== Similar to 14-3-3 protein sigma (Sfnl1) in Rattus norvegicus ==

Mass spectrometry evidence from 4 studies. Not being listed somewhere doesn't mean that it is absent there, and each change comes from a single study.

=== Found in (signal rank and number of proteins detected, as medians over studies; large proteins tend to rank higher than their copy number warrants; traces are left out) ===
• bronchoalveolar lavage fluid; no. 130 of 1100 (1 study)
• frontal cortex; no. 1300 of 6700 (1 study)
• cardiomyocytes; no. 1100 of 3000 (1 study)

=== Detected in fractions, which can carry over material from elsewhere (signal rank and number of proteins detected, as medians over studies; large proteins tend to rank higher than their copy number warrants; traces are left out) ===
• frontal cortex, synaptosomes; no. 1400 of 6700 (1 study)

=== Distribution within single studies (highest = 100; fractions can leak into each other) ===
• testis 100, lung 7, kidney 5

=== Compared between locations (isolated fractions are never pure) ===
• Rattus norvegicus; testis vs kidney: 18x higher (n=4)